Caenorhabditis elegans pept-1 – Peptide transporter family 1

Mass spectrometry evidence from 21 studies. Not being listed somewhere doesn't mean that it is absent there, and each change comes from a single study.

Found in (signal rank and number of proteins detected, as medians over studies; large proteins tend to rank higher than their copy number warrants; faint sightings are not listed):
  intestine; no. 440 of 2100 (1 study)
  young adult; no. 870 of 4900 (1 study)
  larva; no. 1000 of 3300 (1 study)
  adult worm; no. 830 of 2100 (1 study)
  whole body; no. 1400 of 5200 (6 studies, 1300 to 2800)
  whole animal; no. 1700 of 5500 (2 studies, 1200 to 2300)
  L4 larva; no. 1500 of 3800 (2 studies, 1100 to 1900)
  gravid adult; no. 1600 of 3400 (1 study)
  whole organism; no. 1800 of 3800 (5 studies, 1200 to 2300)

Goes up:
  L3 larvae (exiting dauer) vs dauer larvae — whole daf-2(e1370) mutant Caenorhabditis elegans larvae — quantified only in L3 larva (n=3)

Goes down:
  adult day 10 vs adult day 5 — single whole adult Caenorhabditis elegans worms — quantified only in Day 5 (n=10)
  day 5 vs day 1 of adulthood, wild type — whole adult C. elegans worms — 2.9× (n=4)
  day 15 vs day 1 of adulthood, wild type — whole adult C. elegans worms — 3.4× (n=4)
  daf-2(e1370) vs wild type, both at day 15 of adulthood — whole adult C. elegans worms — 3× (n=4)
  cisplatin (300 ug/ml, 6 h) vs untreated — 1-day-old adult Caenorhabditis elegans wild-type worms — 1.3× (n=4)

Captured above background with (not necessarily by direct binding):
  SUTU-7::TurboID pull-down vs SEC-61.B TurboID control — streptavidin pull-downs of biotinylated proteins from whole L4/young adult Caenorhabditis elegans MP3 strain — 2.9× (n=3)
  SUTU-7::TurboID pull-down in maco-1 mutant vs SEC-61.B TurboID control — streptavidin pull-downs of biotinylated proteins from whole L4/young adult Caenorhabditis elegans MP3 strain — 3.1× (n=3)

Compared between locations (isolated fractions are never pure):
  gonad vs intestine, single-worm tissue — Caenorhabditis elegans — quantified only in intestine, 1 worm (n=6)
  gonad vs intestine, tissue pooled from five worms — Caenorhabditis elegans — quantified only in intestine, 5 worms (n=4)